**Proximity labelling of mitochondrial ClpX in human HEK293 cells by miniTurbo BioID**

ClpX is the ATP-driven unfoldase of the mitochondrial ClpXP protease. It recognises substrate proteins in the matrix, unfolds them and threads them into the ClpP peptidase for degradation. Here ClpX was fused to miniTurbo, a fast biotin ligase that tags proteins lying close to it. Biotinylated proteins were then captured on streptavidin from HEK293 cells and compared with captures from cells expressing miniTurbo alone.

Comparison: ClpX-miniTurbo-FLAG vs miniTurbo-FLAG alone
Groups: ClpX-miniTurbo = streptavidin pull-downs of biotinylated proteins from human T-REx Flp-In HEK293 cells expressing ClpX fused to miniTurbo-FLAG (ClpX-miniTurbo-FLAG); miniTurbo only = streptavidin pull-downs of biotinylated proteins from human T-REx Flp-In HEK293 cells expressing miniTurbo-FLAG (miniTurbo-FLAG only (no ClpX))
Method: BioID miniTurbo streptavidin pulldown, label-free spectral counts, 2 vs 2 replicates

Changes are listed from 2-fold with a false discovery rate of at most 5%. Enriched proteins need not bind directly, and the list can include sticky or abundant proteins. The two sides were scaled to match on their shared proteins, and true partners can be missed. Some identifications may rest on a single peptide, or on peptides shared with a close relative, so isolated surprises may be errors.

Of 16354 proteins compared, 3 were enriched.

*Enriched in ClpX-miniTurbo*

| Gene | Accession | Name | Fold | Replicates agreeing |
| --- | --- | --- | --- | --- |
| CLPX | O76031 | ATP-dependent clpX-like chaperone, mitochondrial | 49x | 2/2 |
| VWA8 | A3KMH1 | von Willebrand factor A domain-containing protein 8 | 23x | 2/2 |
| POLDIP2 | Q9Y2S7 | Polymerase delta-interacting protein 2 | 11x | 2/2 |

ClpX itself leads the list, as expected, because the fusion biotinylates itself. VWA8, a mitochondrial AAA-domain ATPase, and POLDIP2, which is partly found in the mitochondrial matrix, are the clearest candidate neighbours of ClpX. With this few enriched proteins, single-run identifications deserve caution.